# DUF3298 domain-containing protein (PA4972) in Pseudomonas aeruginosa [Q9HUJ3]

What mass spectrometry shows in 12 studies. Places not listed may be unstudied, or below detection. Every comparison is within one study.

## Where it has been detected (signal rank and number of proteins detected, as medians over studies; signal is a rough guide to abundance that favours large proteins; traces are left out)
cultured cells (Pseudomonas aeruginosa with Pseudomonas phage WCHPA-P1) [rank 940 of 3400 (1 study)]
cultured cells [rank 1300 of 3100 (8 studies, middle half 1000 to 1300)]
cultured cells (Pseudomonas aeruginosa with Pseudomonas phage phiKZ) [rank 1400 of 3000 (2 studies, 940 to 1800)]
intracellular in epithelial cells (Pseudomonas aeruginosa with Homo sapiens) [rank 2600 of 4200 (1 study)]

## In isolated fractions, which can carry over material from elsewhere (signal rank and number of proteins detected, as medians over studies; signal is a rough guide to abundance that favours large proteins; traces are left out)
cultured cells, extracellular vesicles [rank 330 of 1500 (2 studies, 200 to 460)]

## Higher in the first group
Pseudomonas aeruginosa clinical isolate LESB58 grown in cation-adjusted Mueller-Hinton broth | carbenicillin (4 h) vs untreated 4 h control | 2.8x (n=4)